Title: Chlamydomonas reinhardtii Thylakoid membrane protein (CHLRE_16g665250v5)

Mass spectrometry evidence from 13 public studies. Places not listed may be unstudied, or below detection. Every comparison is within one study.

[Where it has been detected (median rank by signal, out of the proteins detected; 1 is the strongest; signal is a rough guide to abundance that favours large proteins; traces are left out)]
- cultured cells	rank 530 of 2600 (11 studies, middle half 510 to 800)

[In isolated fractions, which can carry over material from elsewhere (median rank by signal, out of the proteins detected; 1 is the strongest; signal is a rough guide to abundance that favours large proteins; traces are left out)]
- thylakoids, BN-PAGE gel region	rank 64 of 820 (1 study)
- cultured cells, thylakoids	rank 290 of 2200 (1 study)
- cultured cells, membranes	rank 390 of 1800 (1 study)